# APZ42_018987 – Polyadenylate-binding protein-interacting protein, Daphnia magna

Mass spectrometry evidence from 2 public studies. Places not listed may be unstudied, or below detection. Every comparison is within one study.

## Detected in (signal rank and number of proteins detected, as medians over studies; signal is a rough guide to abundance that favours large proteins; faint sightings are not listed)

whole organism — rank 960 of 2300 (1 study)
gut — rank 1500 of 5000 (1 study)
whole body — rank 1700 of 4400 (1 study)